## Protein misato homolog 1 (Msto1) in Rattus norvegicus

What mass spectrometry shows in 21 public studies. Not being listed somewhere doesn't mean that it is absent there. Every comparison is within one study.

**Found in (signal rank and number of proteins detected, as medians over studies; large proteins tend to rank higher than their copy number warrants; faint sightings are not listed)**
• spinal cord	rank 1800 of 6700 (2 studies, 1600 to 2100)
• spermatids	rank 1900 of 4200 (1 study)
• heart primordium	rank 2500 of 7200 (1 study)
• cortical neurons	rank 2000 of 4700 (1 study)
• spermatocytes	rank 2000 of 4300 (1 study)
• primitive heart tube	rank 2600 of 7100 (1 study)
• testis	rank 2100 of 4400 (2 studies)
• neurointermediate lobe of pituitary	rank 3000 of 7400 (2 studies, 2600 to 3300)
• astrocytes	rank 2300 of 3700 (1 study)
• cultured neuronal cells	rank 3000 of 6300 (1 study)
• cerebellum molecular layer	rank 2700 of 5100 (1 study)
• cerebellar white matter	rank 2800 of 4900 (1 study)
• hippocampus	rank 4200 of 8500 (2 studies, 3200 to 5200)
• liver	rank 3800 of 5900 (2 studies, 3000 to 4500)
• heart	rank 4000 of 6700 (1 study)
• frontal cortex	rank 4400 of 6700 (1 study)
• INS-1E cells	rank 5800 of 10000 (1 study)

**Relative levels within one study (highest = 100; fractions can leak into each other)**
• testis 100, kidney 13, lung 10
• fractions of INS-1E cells: cytoplasm 100, whole 41, nucleus 8, membranes 6

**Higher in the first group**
• doxorubicin vs saline, in hearts of young Sprague-Dawley rats, males and females pooled: 1.7× (n=6)
• Tbx18 transduction vs GFP transduction, in neonatal rat ventricular myocytes in culture: 1.4× (n=5)

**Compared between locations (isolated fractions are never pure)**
• cytoplasm vs total lysate, in Rattus norvegicus INS-1E cells: 1.9× higher (n=3)
• testis vs kidney, in Rattus norvegicus: 8.2× higher (n=4)